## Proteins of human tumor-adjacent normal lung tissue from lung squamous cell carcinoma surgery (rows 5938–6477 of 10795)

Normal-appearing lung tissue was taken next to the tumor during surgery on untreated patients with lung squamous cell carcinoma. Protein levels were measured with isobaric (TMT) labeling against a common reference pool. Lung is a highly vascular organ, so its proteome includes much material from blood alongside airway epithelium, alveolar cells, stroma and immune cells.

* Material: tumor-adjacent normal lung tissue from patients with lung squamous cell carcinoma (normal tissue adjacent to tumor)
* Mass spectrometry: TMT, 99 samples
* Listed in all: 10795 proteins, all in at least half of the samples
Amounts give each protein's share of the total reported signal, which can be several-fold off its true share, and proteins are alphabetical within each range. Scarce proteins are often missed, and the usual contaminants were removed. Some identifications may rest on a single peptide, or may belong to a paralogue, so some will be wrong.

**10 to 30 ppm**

| gene name | protein name |
| --- | --- |
| ABCD1 | ATP-binding cassette sub-family D member 1 |
| ABL1 | Tyrosine-protein kinase ABL1 |
| ACBD6 | Acyl-CoA-binding domain-containing protein 6 |
| ACP3 | Prostatic acid phosphatase |
| ACP6 | Lysophosphatidic acid phosphatase type 6 |
| ACTG2 | Actin, gamma-enteric smooth muscle |
| ADAMTSL3 | ADAMTS-like protein 3 |
| ADGRA2 | Adhesion G protein-coupled receptor A2 |
| ADSS1 | Adenylosuccinate synthetase isozyme 1 |
| AJUBA | LIM domain-containing protein ajuba |
| AKR1C4 | Aldo-keto reductase family 1 member C4 |
| AKTIP | AKT-interacting protein |
| ANAPC5 | Anaphase-promoting complex subunit 5 |
| AP3M2 | AP-3 complex subunit mu-2 |
| AP5Z1 | AP-5 complex subunit zeta-1 |
| APC | Adenomatous polyposis coli protein |
| ARFRP1 | ADP-ribosylation factor-related protein 1 |
| ARHGAP15 | Rho GTPase-activating protein 15 |
| ARHGEF40 | Rho guanine nucleotide exchange factor 40 |
| ARID3A | AT-rich interactive domain-containing protein 3A |
| ARID4A | AT-rich interactive domain-containing protein 4A |
| ARK2N | Protein ARK2N |
| ARLN | Sarcoplasmic/endoplasmic reticulum calcium ATPase regulator ARLN |
| ARMCX2 | Armadillo repeat-containing X-linked protein 2 |
| ARVCF | Splicing regulator ARVCF |
| ASB6 | Ankyrin repeat and SOCS box protein 6 |
| ATF2 | Cyclic AMP-dependent transcription factor ATF-2 |
| ATF7IP | Activating transcription factor 7-interacting protein 1 |
| ATG9A | Autophagy-related protein 9A |
| ATP11B | Phospholipid-transporting ATPase IF |
| ATP6AP2 | Renin receptor |
| ATP7A | Copper-transporting ATPase 1 |
| ATXN1L | Ataxin-1-like |
| ATXN7L3B | Ataxin-7-like protein 3B |
| BCL7C | B-cell CLL/lymphoma 7 protein family member C |
| BET1 | BET1 homolog |
| BET1L | BET1-like protein |
| BLOC1S5 | Biogenesis of lysosome-related organelles complex 1 subunit 5 |
| BRD8 | Bromodomain-containing protein 8 |
| BUD23 | 18S rRNA (guanine-N(7))-methyltransferase |
| C15orf40 | UPF0235 protein C15orf40 |
| C1orf122 | Uncharacterized protein C1orf122 |
| C1orf50 | Uncharacterized protein C1orf50 |
| C2CD2 | C2 domain-containing protein 2 |
| C2CD2L | Phospholipid transfer protein C2CD2L |
| C5AR1 | C5a anaphylatoxin chemotactic receptor 1 |
| C6orf132 | Uncharacterized protein C6orf132 |
| CA9 | Carbonic anhydrase 9 |
| CACUL1 | CDK2-associated and cullin domain-containing protein 1 |
| CADPS2 | Calcium-dependent secretion activator 2 |
| CBLL1 | E3 ubiquitin-protein ligase Hakai |
| CCDC80 | Coiled-coil domain-containing protein 80 |
| CCL14 | C-C motif chemokine 14 |
| CCM2 | Cerebral cavernous malformations 2 protein |
| CCP110 | Centriolar coiled-coil protein of 110 kDa |
| CCPG1 | Cell cycle progression protein 1 |
| CD3E | T-cell surface glycoprotein CD3 epsilon chain |
| CDC123 | Translation initiation factor eIF2 assembly protein |
| CDC42EP2 | Cdc42 effector protein 2 |
| CDC42EP5 | Cdc42 effector protein 5 |
| CDK17 | Cyclin-dependent kinase 17 |
| CDKAL1 | Threonylcarbamoyladenosine tRNA methylthiotransferase |
| CENPB | Major centromere autoantigen B |
| CEP131 | Centrosomal protein of 131 kDa |
| CEP41 | Centrosomal protein of 41 kDa |
| CES2 | Cocaine esterase |
| CHAC2 | Glutathione-specific gamma-glutamylcyclotransferase 2 |
| CHAD | Chondroadherin |
| CHAF1A | Chromatin assembly factor 1 subunit A |
| CHCHD5 | Coiled-coil-helix-coiled-coil-helix domain-containing protein 5 |
| CHD1 | Chromodomain-helicase-DNA-binding protein 1 |
| CHEK2 | Serine/threonine-protein kinase Chk2 |
| CHL1 | Neural cell adhesion molecule L1-like protein |
| CIP2A | Protein CIP2A |
| CLCA2 | Calcium-activated chloride channel regulator 2 |
| CLDN4 | Claudin-4 |
| CLPTM1L | Lipid scramblase CLPTM1L |
| CMIP | C-Maf-inducing protein |
| CMTM6 | CKLF-like MARVEL transmembrane domain-containing protein 6 |
| CNNM3 | Metal transporter CNNM3 |
| CNTN1 | Contactin-1 |
| COMMD3 | COMM domain-containing protein 3 |
| CPE | Carboxypeptidase E |
| CPNE8 | Copine-8 |
| CPTP | Ceramide-1-phosphate transfer protein |
| CSF1R | Macrophage colony-stimulating factor 1 receptor |
| CTSK | Cathepsin K |
| CUL7 | Cullin-7 |
| CXXC1 | CXXC-type zinc finger protein 1 |
| CYP4F11 | Cytochrome P450 4F11 |
| DAP3 | Small ribosomal subunit protein mS29 |
| DCAF11 | DDB1- and CUL4-associated factor 11 |
| DCAF5 | DDB1- and CUL4-associated factor 5 |
| DCUN1D3 | DCN1-like protein 3 |
| DDX31 | ATP-dependent DNA helicase DDX31 |
| DDX52 | Probable ATP-dependent RNA helicase DDX52 |
| DEF8 | Differentially expressed in FDCP 8 homolog |
| DENND1A | DENN domain-containing protein 1A |
| DENND2B | DENN domain-containing protein 2B |
| DGKH | Diacylglycerol kinase eta |
| DGUOK | Deoxyguanosine kinase, mitochondrial |
| DHX40 | Probable ATP-dependent RNA helicase DHX40 |
| DHX57 | Putative ATP-dependent RNA helicase DHX57 |
| DIPK2A | Divergent protein kinase domain 2A |
| DNAH5 | Dynein axonemal heavy chain 5 |
| DNAJB14 | DnaJ homolog subfamily B member 14 |
| DNMT3A | DNA (cytosine-5)-methyltransferase 3A |
| DPH5 | Diphthine methyl ester synthase |
| DPP8 | Dipeptidyl peptidase 8 |
| DSE | Dermatan-sulfate epimerase |
| DVL1 | Segment polarity protein dishevelled homolog DVL-1 |
| DVL3 | Segment polarity protein dishevelled homolog DVL-3 |
| DYRK1A | Dual specificity tyrosine-phosphorylation-regulated kinase 1A |
| E2F4 | Transcription factor E2F4 |
| ECHDC2 | Enoyl-CoA hydratase domain-containing protein 2, mitochondrial |
| ECSIT | Evolutionarily conserved signaling intermediate in Toll pathway, mitochondrial |
| EDEM3 | ER degradation-enhancing alpha-mannosidase-like protein 3 |
| EED | Polycomb protein EED |
| EFCAB14 | EF-hand calcium-binding domain-containing protein 14 |
| EFNA1 | Ephrin-A1 |
| EFNB2 | Ephrin-B2 |
| EIF1AD | Probable RNA-binding protein EIF1AD |
| ELAPOR1 | Endosome/lysosome-associated apoptosis and autophagy regulator 1 |
| ELL2 | RNA polymerase II elongation factor ELL2 |
| ELP6 | Elongator complex protein 6 |
| ENSG00000024862 |  |
| ENSG00000118507 |  |
| EPHB4 | Ephrin type-B receptor 4 |
| ERICH3 | Glutamate-rich protein 3 |
| ESF1 | ESF1 homolog |
| EVI2B | Protein EVI2B |
| EVI5L | EVI5-like protein |
| EXPH5 | Exophilin-5 |
| FAM168A | Protein FAM168A |
| FAM83B | Protein FAM83B |
| FARP2 | FERM, ARHGEF and pleckstrin domain-containing protein 2 |
| FARS2 | Phenylalanine--tRNA ligase, mitochondrial |
| FBXL20 | F-box/LRR-repeat protein 20 |
| FBXW4 | F-box/WD repeat-containing protein 4 |
| FBXW9 | F-box/WD repeat-containing protein 9 |
| FERMT1 | Fermitin family homolog 1 |
| FEZ2 | Fasciculation and elongation protein zeta-2 |
| FGD6 | FYVE, RhoGEF and PH domain-containing protein 6 |
| FGFR1OP2 | FGFR1 oncogene partner 2 |
| FLRT3 | Leucine-rich repeat transmembrane protein FLRT3 |
| FPGT | Fucose-1-phosphate guanylyltransferase |
| FRMD4A | FERM domain-containing protein 4A |
| FYN | Tyrosine-protein kinase Fyn |
| GALNT1 | Polypeptide N-acetylgalactosaminyltransferase 1 |
| GALNT5 | Polypeptide N-acetylgalactosaminyltransferase 5 |
| GAN | Gigaxonin |
| GCFC2 | Intron Large complex component GCFC2 |
| GDPD3 | Lysophospholipase D GDPD3 |
| GFM2 | Ribosome-releasing factor 2, mitochondrial |
| GGCX | Vitamin K-dependent gamma-carboxylase |
| GMEB2 | Glucocorticoid modulatory element-binding protein 2 |
| GNL2 | Nucleolar GTP-binding protein 2 |
| GP1BB | Platelet glycoprotein Ib beta chain |
| GPAA1 | GPI-anchor transamidase component GPAA1 |
| GPC6 | Glypican-6 |
| GPN3 | GPN-loop GTPase 3 |
| GPX8 | Probable glutathione peroxidase 8 |
| GSKIP | GSK3B-interacting protein |
| GTF2H1 | General transcription factor IIH subunit 1 |
| GUSB | Beta-glucuronidase |
| HAUS3 | HAUS augmin-like complex subunit 3 |
| HEATR5A | HEAT repeat-containing protein 5A |
| HECA | Headcase protein homolog |
| HEG1 | Protein HEG homolog 1 |
| HIGD1A | HIG1 domain family member 1A, mitochondrial |
| HIRA | Protein HIRA |
| HLA-DQA1 | HLA class II histocompatibility antigen, DQ alpha 1 chain |
| HPS3 | BLOC-2 complex member HPS3 |
| HUS1 | Checkpoint protein HUS1 |
| HYCC1 | Hyccin |
| ICA1 | Islet cell autoantigen 1 |
| ICE2 | Little elongation complex subunit 2 |
| IDS | Iduronate 2-sulfatase |
| IFIH1 | Interferon-induced helicase C domain-containing protein 1 |
| IFNGR1 | Interferon gamma receptor 1 |
| IFT88 | Intraflagellar transport protein 88 homolog |
| IGF1R | Insulin-like growth factor 1 receptor |
| IGF2BP1 | Insulin-like growth factor 2 mRNA-binding protein 1 |
| IGHMBP2 | DNA-binding protein SMUBP-2 |
| IGHV1-69D | Immunoglobulin heavy variable 1-69D |
| IGLV3-10 | Immunoglobulin lambda variable 3-10 |
| IGLV7-46 | Immunoglobulin lambda variable 7-46 |
| IL6ST | Interleukin-6 receptor subunit beta |
| ILRUN | Protein ILRUN |
| ING1 | Inhibitor of growth protein 1 |
| ING4 | Inhibitor of growth protein 4 |
| INSR | Insulin receptor |
| INTS12 | Integrator complex subunit 12 |
| INTS5 | Integrator complex subunit 5 |
| IPO8 | Importin-8 |
| IRAG1 | Inositol 1,4,5-triphosphate receptor associated 1 |
| IRAG2 | Inositol 1,4,5-triphosphate receptor associated 2 |
| IRAK3 | Interleukin-1 receptor-associated kinase 3 |
| IRF8 | Interferon regulatory factor 8 |
| IRS2 | Insulin receptor substrate 2 |
| ISCA1 | Iron-sulfur cluster assembly 1 homolog, mitochondrial |
| ISCA2 | Iron-sulfur cluster assembly 2 homolog, mitochondrial |
| ITFG1 | T-cell immunomodulatory protein |
| ITPKC | Inositol-trisphosphate 3-kinase C |
| JMJD6 | Bifunctional arginine demethylase and lysyl-hydroxylase JMJD6 |
| JUNB | Transcription factor JunB |
| KANK4 | KN motif and ankyrin repeat domain-containing protein 4 |
| KATNB1 | Katanin p80 WD40 repeat-containing subunit B1 |
| KCTD21 | BTB/POZ domain-containing protein KCTD21 |
| KDM2A | Lysine-specific demethylase 2A |
| KDM5A | Lysine-specific demethylase 5A |
| KIF20A | Kinesin-like protein KIF20A |
| KIFAP3 | Kinesin-associated protein 3 |
| KIFC1 | Kinesin-like protein KIFC1 |
| KLHL36 | Kelch-like protein 36 |
| KLRG2 | Killer cell lectin-like receptor subfamily G member 2 |
| KMT2C | Histone-lysine N-methyltransferase 2C |
| LAIR1 | Leukocyte-associated immunoglobulin-like receptor 1 |
| LARP1B | La-related protein 1B |
| LARS2 | Leucine--tRNA ligase, mitochondrial |
| LIN7A | Protein lin-7 homolog A |
| LMBRD2 | G-protein coupled receptor-associated protein LMBRD2 |
| LOXL2 | Lysyl oxidase homolog 2 |
| LPGAT1 | Acyl-CoA:lysophosphatidylglycerol acyltransferase 1 |
| LRCH1 | Leucine-rich repeat and calponin homology domain-containing protein 1 |
| LRRC20 | Leucine-rich repeat-containing protein 20 |
| LRWD1 | Leucine-rich repeat and WD repeat-containing protein 1 |
| LTBP3 | Latent-transforming growth factor beta-binding protein 3 |
| LTBR | Tumor necrosis factor receptor superfamily member 3 |
| LYRM2 | LYR motif-containing protein 2 |
| LYST | Lysosomal-trafficking regulator |
| MACROD2 | ADP-ribose glycohydrolase MACROD2 |
| MADD | MAP kinase-activating death domain protein |
| MAF1 | Repressor of RNA polymerase III transcription MAF1 homolog |
| MAL2 | Protein MAL2 |
| MALT1 | Mucosa-associated lymphoid tissue lymphoma translocation protein 1 |
| MAN1B1 | Endoplasmic reticulum mannosyl-oligosaccharide 1,2-alpha-mannosidase |
| MANBAL | Protein MANBAL |
| MAP2K7 | Dual specificity mitogen-activated protein kinase kinase 7 |
| MAP3K2 | Mitogen-activated protein kinase kinase kinase 2 |
| MAP3K4 | Mitogen-activated protein kinase kinase kinase 4 |
| MAP3K6 | Mitogen-activated protein kinase kinase kinase 6 |
| MAP7D3 | MAP7 domain-containing protein 3 |
| MAPK7 | Mitogen-activated protein kinase 7 |
| MAPK8 | Mitogen-activated protein kinase 8 |
| MARF1 | Meiosis regulator and mRNA stability factor 1 |
| MASP2 | Mannan-binding lectin serine protease 2 |
| MAST4 | Microtubule-associated serine/threonine-protein kinase 4 |
| MAU2 | MAU2 chromatid cohesion factor homolog |
| MBIP | MAP3K12-binding inhibitory protein 1 |
| MBNL2 | Muscleblind-like protein 2 |
| MED1 | Mediator of RNA polymerase II transcription subunit 1 |
| MED20 | Mediator of RNA polymerase II transcription subunit 20 |
| MEGF6 | Multiple epidermal growth factor-like domains protein 6 |
| MELTF | Melanotransferrin |
| MEN1 | Menin |
| MET | Hepatocyte growth factor receptor |
| MFSD10 | Major facilitator superfamily domain-containing protein 10 |
| MINDY3 | Ubiquitin carboxyl-terminal hydrolase MINDY-3 |
| MKRN1 | E3 ubiquitin-protein ligase makorin-1 |
| MMGT1 | ER membrane protein complex subunit 5 |
| MMP28 | Matrix metalloproteinase-28 |
| MMTAG2 | Multiple myeloma tumor-associated protein 2 |
| MOB3A | MOB kinase activator 3A |
| MON1B | Vacuolar fusion protein MON1 homolog B |
| MPZL1 | Myelin protein zero-like protein 1 |
| MRAS | Ras-related protein M-Ras |
| MRPL14 | Large ribosomal subunit protein uL14m |
| MRPL21 | Large ribosomal subunit protein bL21m |
| MRPL28 | Large ribosomal subunit protein bL28m |
| MRPS10 | Small ribosomal subunit protein uS10m |
| MRPS18B | Small ribosomal subunit protein mS40 |
| MRPS24 | Small ribosomal subunit protein uS3m |
| MT1E | Metallothionein-1E |
| MTHFR | Methylenetetrahydrofolate reductase (NADPH) |
| MTHFSD | Methenyltetrahydrofolate synthase domain-containing protein |
| MTMR14 | Phosphatidylinositol-3,5-bisphosphate 3-phosphatase MTMR14 |
| MTRR | Methionine synthase reductase |
| MTSS1 | Protein MTSS 1 |
| MTSS2 | Protein MTSS 2 |
| MYL4 | Myosin light chain 4 |
| MYOC | Myocilin |
| N4BP2L1 | NEDD4-binding protein 2-like 1 |
| N4BP2L2 | NEDD4-binding protein 2-like 2 |
| NAA16 | N-alpha-acetyltransferase 16, NatA auxiliary subunit |
| NADK | NAD kinase |
| NBEA | Neurobeachin |
| NCAPG | Condensin complex subunit 3 |
| NCCRP1 | F-box only protein 50 |
| NCOA1 | Nuclear receptor coactivator 1 |
| NCSTN | Nicastrin |
| NDUFB8 | NADH dehydrogenase [ubiquinone] 1 beta subcomplex subunit 8, mitochondrial |
| NEIL2 | Endonuclease 8-like 2 |
| NEK1 | Serine/threonine-protein kinase Nek1 |
| NEK6 | Serine/threonine-protein kinase Nek6 |
| NEU1 | Sialidase-1 |
| NFATC2 | Nuclear factor of activated T-cells, cytoplasmic 2 |
| NFATC2IP | NFATC2-interacting protein |
| NFRKB | Nuclear factor related to kappa-B-binding protein |
| NHSL1 | NHS-like protein 1 |
| NKTR | NK-tumor recognition protein |
| NOC3L | Nucleolar complex protein 3 homolog |
| NOC4L | Nucleolar complex protein 4 homolog |
| NOL8 | Nucleolar protein 8 |
| NOS1 | Nitric oxide synthase 1 |
| NOTCH1 | Neurogenic locus notch homolog protein 1 |
| NRBF2 | Nuclear receptor-binding factor 2 |
| NSL1 | Kinetochore-associated protein NSL1 homolog |
| NSMAF | Protein FAN |
| NT5C3B | 7-methylguanosine phosphate-specific 5'-nucleotidase |
| NT5DC2 | 5'-nucleotidase domain-containing protein 2 |
| NTHL1 | Endonuclease III-like protein 1 |
| NUDT18 | 8-oxo-dGDP phosphatase NUDT18 |
| NUDT4 | Diphosphoinositol polyphosphate phosphohydrolase 2 |
| OAF | Out at first protein homolog |
| OBI1 | ORC ubiquitin ligase 1 |
| OGFOD3 | 2-oxoglutarate and iron-dependent oxygenase domain-containing protein 3 |
| OPHN1 | Oligophrenin-1 |
| OSBPL6 | Oxysterol-binding protein-related protein 6 |
| OSCP1 | Protein OSCP1 |
| OXSM | 3-oxoacyl-[acyl-carrier-protein] synthase, mitochondrial |
| P3H2 | Prolyl 3-hydroxylase 2 |
| PABPN1 | Polyadenylate-binding protein 2 |
| PARD3B | Partitioning defective 3 homolog B |
| PBLD | Phenazine biosynthesis-like domain-containing protein |
| PCDHGC5 | Protocadherin gamma-C5 |
| PCLO | Protein piccolo |
| PCP4L1 | Purkinje cell protein 4-like protein 1 |
| PDCL | Phosducin-like protein |
| PDE3A | cGMP-inhibited 3',5'-cyclic phosphodiesterase 3A |
| PDRG1 | p53 and DNA damage-regulated protein 1 |
| PEX1 | Peroxisomal ATPase PEX1 |
| PEX16 | Peroxisomal membrane protein PEX16 |
| PEX6 | Peroxisomal ATPase PEX6 |
| PFKFB3 | 6-phosphofructo-2-kinase/fructose-2,6-bisphosphatase 3 |
| PGAM2 | Phosphoglycerate mutase 2 |
| PHACTR4 | Phosphatase and actin regulator 4 |
| PHF10 | PHD finger protein 10 |
| PHF12 | PHD finger protein 12 |
| PI16 | Peptidase inhibitor 16 |
| PI4KB | Phosphatidylinositol 4-kinase beta |
| PIGK | GPI-anchor transamidase |
| PIK3CA | Phosphatidylinositol 4,5-bisphosphate 3-kinase catalytic subunit alpha isoform |
| PKNOX1 | Homeobox protein PKNOX1 |
| PLA2G4F | Cytosolic phospholipase A2 zeta |
| PLEKHA6 | Pleckstrin homology domain-containing family A member 6 |
| PLEKHH2 | Pleckstrin homology domain-containing family H member 2 |
| PLEKHM2 | Pleckstrin homology domain-containing family M member 2 |
| PLPP3 | Phospholipid phosphatase 3 |
| PLXNB1 | Plexin-B1 |
| POGK | Pogo transposable element with KRAB domain |
| POLR1F | DNA-directed RNA polymerase I subunit RPA43 |
| PON3 | Serum paraoxonase/lactonase 3 |
| PPP1R13B | Apoptosis-stimulating of p53 protein 1 |
| PPP1R14C | Protein phosphatase 1 regulatory subunit 14C |
| PPP1R3D | Protein phosphatase 1 regulatory subunit 3D |
| PPP3CC | Serine/threonine-protein phosphatase 2B catalytic subunit gamma isoform |
| PRAF2 | PRA1 family protein 2 |
| PROSER2 | Proline and serine-rich protein 2 |
| PROZ | Vitamin K-dependent protein Z |
| PRR12 | Proline-rich protein 12 |
| PRRX1 | Paired mesoderm homeobox protein 1 |
| PRSS23 | Serine protease 23 |
| PSD3 | PH and SEC7 domain-containing protein 3 |
| PSD4 | PH and SEC7 domain-containing protein 4 |
| PSEN1 | Presenilin-1 |
| PSME4 | Proteasome activator complex subunit 4 |
| PSMG2 | Proteasome assembly chaperone 2 |
| PSMG4 | Proteasome assembly chaperone 4 |
| PTPRB | Receptor-type tyrosine-protein phosphatase beta |
| PTPRS | Receptor-type tyrosine-protein phosphatase S |
| PXK | PX domain-containing protein kinase-like protein |
| QRSL1 | Glutamyl-tRNA(Gln) amidotransferase subunit A, mitochondrial |
| QSOX2 | Sulfhydryl oxidase 2 |
| RAB29 | Ras-related protein Rab-7L1 |
| RAB33B | Ras-related protein Rab-33B |
| RANBP10 | Ran-binding protein 10 |
| RANBP9 | Ran-binding protein 9 |
| RAPGEF2 | Rap guanine nucleotide exchange factor 2 |
| RASSF5 | Ras association domain-containing protein 5 |
| RBM33 | RNA-binding protein 33 |
| RBM45 | RNA-binding protein 45 |
| RBMS2 | RNA-binding motif, single-stranded-interacting protein 2 |
| RBMX2 | RNA-binding motif protein, X-linked 2 |
| RCOR1 | REST corepressor 1 |
| RDH10 | Retinol dehydrogenase 10 |
| RECK | Reversion-inducing cysteine-rich protein with Kazal motifs |
| REPS2 | RalBP1-associated Eps domain-containing protein 2 |
| RFT1 | Man(5)GlcNAc(2)-PP-dolichol translocation protein RFT1 |
| RHBDD2 | Rhomboid domain-containing protein 2 |
| RIN2 | Ras and Rab interactor 2 |
| RNF141 | RING finger protein 141 |
| RNF144A | E3 ubiquitin-protein ligase RNF144A |
| RNF170 | E3 ubiquitin-protein ligase RNF170 |
| RNF25 | E3 ubiquitin-protein ligase RNF25 |
| RNPC3 | RNA-binding region-containing protein 3 |
| ROR1 | Inactive tyrosine-protein kinase transmembrane receptor ROR1 |
| RPF2 | Ribosome production factor 2 homolog |
| RPL7L1 | Ribosomal protein uL30-like |
| RPP25L | Ribonuclease P protein subunit p25-like protein |
| RPP40 | Ribonuclease P protein subunit p40 |
| RRAD | GTP-binding protein RAD |
| RRAGA | Ras-related GTP-binding protein A |
| RRP7A | Ribosomal RNA-processing protein 7 homolog A |
| RSBN1 | Lysine-specific demethylase 9 |
| RUNX1 | Runt-related transcription factor 1 |
| RWDD4 | RWD domain-containing protein 4 |
| RXRB | Retinoic acid receptor RXR-beta |
| RYR1 | Ryanodine receptor 1 |
| SAMSN1 | SAM domain-containing protein SAMSN-1 |
| SARAF | Store-operated calcium entry-associated regulatory factor |
| SARDH | Sarcosine dehydrogenase, mitochondrial |
| SARNP | SAP domain-containing ribonucleoprotein |
| SARS2 | Serine--tRNA ligase, mitochondrial |
| SAT2 | Thialysine N-epsilon-acetyltransferase |
| SATB2 | DNA-binding protein SATB2 |
| SBNO1 | Protein strawberry notch homolog 1 |
| SCARF1 | Scavenger receptor class F member 1 |
| SCD5 | Stearoyl-CoA desaturase 5 |
| SCGB3A1 | Secretoglobin family 3A member 1 |
| SDK1 | Protein sidekick-1 |
| SEC14L2 | SEC14-like protein 2 |
| SELENOK | Selenoprotein K |
| SEMA3B | Semaphorin-3B |
| SERPINA10 | Protein Z-dependent protease inhibitor |
| SETD2 | Histone-lysine N-methyltransferase SETD2 |
| SGPP1 | Sphingosine-1-phosphate phosphatase 1 |
| SH2B1 | SH2B adapter protein 1 |
| SH2D3C | SH2 domain-containing protein 3C |
| SH3PXD2A | SH3 and PX domain-containing protein 2A |
| SHKBP1 | SH3KBP1-binding protein 1 |
| SHROOM3 | Protein Shroom3 |
| SIDT2 | SID1 transmembrane family member 2 |
| SIL1 | Nucleotide exchange factor SIL1 |
| SIRT1 | NAD-dependent protein deacetylase sirtuin-1 |
| SIRT3 | NAD-dependent protein deacetylase sirtuin-3, mitochondrial |
| SKAP1 | Src kinase-associated phosphoprotein 1 |
| SLC15A2 | Solute carrier family 15 member 2 |
| SLC20A2 | Sodium-dependent phosphate transporter 2 |
| SLC25A19 | Mitochondrial thiamine pyrophosphate carrier |
| SLC35E1 | Solute carrier family 35 member E1 |
| SLC7A5 | Large neutral amino acids transporter small subunit 1 |
| SLIT2 | Slit homolog 2 protein |
| SMG5 | Nonsense-mediated mRNA decay factor SMG5 |
| SMUG1 | Single-strand selective monofunctional uracil DNA glycosylase |
| SMYD2 | N-lysine methyltransferase SMYD2 |
| SNIP1 | Smad nuclear-interacting protein 1 |
| SNRK | SNF-related serine/threonine-protein kinase |
| SNRNP27 | U4/U6.U5 small nuclear ribonucleoprotein 27 kDa protein |
| SOS2 | Son of sevenless homolog 2 |
| SP4 | Transcription factor Sp4 |
| SPATA20 | Spermatogenesis-associated protein 20 |
| SPECC1L | Cytospin-A |
| SPNS1 | Protein spinster homolog 1 |
| SPOUT1 | 28S rRNA (uridine-N(3))-methyltransferase |
| SPP1 | Osteopontin |
| SRFBP1 | Serum response factor-binding protein 1 |
| SRGAP1 | SLIT-ROBO Rho GTPase-activating protein 1 |
| SRGAP3 | SLIT-ROBO Rho GTPase-activating protein 3 |
| SSNA1 | Microtubule nucleation factor SSNA1 |
| STC2 | Stanniocalcin-2 |
| STK11IP | Serine/threonine-protein kinase 11-interacting protein |
| STXBP4 | Syntaxin-binding protein 4 |
| STXBP5 | Syntaxin-binding protein 5 |
| SULF1 | Extracellular sulfatase Sulf-1 |
| SUPT4H1 | Transcription elongation factor SPT4 |
| SYNJ2BP | Synaptojanin-2-binding protein |
| TADA3 | Transcriptional adapter 3 |
| TAF12 | Transcription initiation factor TFIID subunit 12 |
| TAF2 | Transcription initiation factor TFIID subunit 2 |
| TAF4 | Transcription initiation factor TFIID subunit 4 |
| TAF5 | Transcription initiation factor TFIID subunit 5 |
| TAF6L | TAF6-like RNA polymerase II p300/CBP-associated factor-associated factor 65 kDa subunit 6L |
| TAMM41 | Phosphatidate cytidylyltransferase, mitochondrial |
| TANC2 | Protein TANC2 |
| TAPT1 | Transmembrane anterior posterior transformation protein 1 homolog |
| TARBP2 | RISC-loading complex subunit TARBP2 |
| TASOR2 | Protein TASOR 2 |
| TBC1D10C | Carabin |
| TCAF1 | TRPM8 channel-associated factor 1 |
| TCEA3 | Transcription elongation factor A protein 3 |
| TDRP | Testis development-related protein |
| THBS4 | Thrombospondin-4 |
| TIMM29 | Mitochondrial import inner membrane translocase subunit Tim29 |
| TIPIN | TIMELESS-interacting protein |
| TK1 | Thymidine kinase, cytosolic |
| TMC8 | Transmembrane channel-like protein 8 |
| TMEM135 | Transmembrane protein 135 |
| TMEM168 | Transmembrane protein 168 |
| TMEM179B | Transmembrane protein 179B |
| TMEM223 | Transmembrane protein 223 |
| TMEM258 | Dolichyl-diphosphooligosaccharide--protein glycosyltransferase subunit TMEM258 |
| TMLHE | Trimethyllysine dioxygenase, mitochondrial |
| TNIP1 | TNFAIP3-interacting protein 1 |
| TNS4 | Tensin-4 |
| TOM1L1 | TOM1-like protein 1 |
| TOMM6 | Mitochondrial import receptor subunit TOM6 homolog |
| TOP3B | DNA topoisomerase 3-beta-1 |
| TOR3A | Torsin-3A |
| TOX4 | TOX high mobility group box family member 4 |
| TRIM24 | Transcription intermediary factor 1-alpha |
| TRIM27 | Zinc finger protein RFP |
| TRIP13 | Pachytene checkpoint protein 2 homolog |
| TRMT5 | tRNA (guanine(37)-N(1))-methyltransferase |
| TRPM4 | Transient receptor potential cation channel subfamily M member 4 |
| TSPAN3 | Tetraspanin-3 |
| TSPAN6 | Tetraspanin-6 |
| TTC39A | Tetratricopeptide repeat protein 39A |
| TTC9 | Tetratricopeptide repeat protein 9A |
| TUBGCP4 | Gamma-tubulin complex component 4 |
| TUFT1 | Tuftelin |
| TXNL4B | Thioredoxin-like protein 4B |
| UBAP2 | Ubiquitin-associated protein 2 |
| UBE2F | NEDD8-conjugating enzyme UBE2F |
| UBL7 | Ubiquitin-like protein 7 |
| UBR3 | E3 ubiquitin-protein ligase UBR3 |
| UCK2 | Uridine-cytidine kinase 2 |
| UPF3A | Regulator of nonsense transcripts 3A |
| USF1 | Upstream stimulatory factor 1 |
| USF2 | Upstream stimulatory factor 2 |
| USP3 | Ubiquitin carboxyl-terminal hydrolase 3 |
| USP40 | Ubiquitin carboxyl-terminal hydrolase 40 |
| UTP3 | Something about silencing protein 10 |
| UXT | Protein UXT |
| VCAM1 | Vascular cell adhesion protein 1 |
| VPS37C | Vacuolar protein sorting-associated protein 37C |
| WASF3 | Actin-binding protein WASF3 |
| WDR19 | WD repeat-containing protein 19 |
| WDR46 | WD repeat-containing protein 46 |
| WWP2 | NEDD4-like E3 ubiquitin-protein ligase WWP2 |
| YIPF3 | Protein YIPF3 |
| ZBTB20 | Zinc finger and BTB domain-containing protein 20 |
| ZBTB4 | Zinc finger and BTB domain-containing protein 4 |
| ZCCHC24 | Zinc finger CCHC domain-containing protein 24 |
| ZCCHC9 | Zinc finger CCHC domain-containing protein 9 |
| ZFAND6 | AN1-type zinc finger protein 6 |
| ZMIZ1 | Zinc finger MIZ domain-containing protein 1 |
| ZMYM2 | Zinc finger MYM-type protein 2 |
| ZNF740 | Zinc finger protein 740 |
| ZNF830 | Zinc finger protein 830 |